# Synaptogyrin (A0A2K5WL10), Macaca fascicularis

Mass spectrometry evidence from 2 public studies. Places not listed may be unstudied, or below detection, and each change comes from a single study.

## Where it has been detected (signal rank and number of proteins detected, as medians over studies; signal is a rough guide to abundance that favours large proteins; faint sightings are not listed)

cerebral cortex; #540 of 5300 (1 study)
spinal cord; #1600 of 5200 (1 study)

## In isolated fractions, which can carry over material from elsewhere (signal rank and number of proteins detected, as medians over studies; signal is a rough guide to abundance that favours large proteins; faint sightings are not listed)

cerebral cortex, synaptosomes; #110 of 7900 (1 study)